## Os02g0815300 – Os02g0815300 protein, Oryza sativa [A0A0P0VR55]

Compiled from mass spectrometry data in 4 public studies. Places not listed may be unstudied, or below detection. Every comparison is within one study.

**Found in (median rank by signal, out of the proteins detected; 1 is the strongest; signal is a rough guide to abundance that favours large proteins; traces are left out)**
- leaf; #870 of 7500 (3 studies, 300 to 1700)
- shoot (Oryza sativa with Rhizoctonia solani); #1900 of 4300 (1 study)
- shoot; #2200 of 4300 (1 study)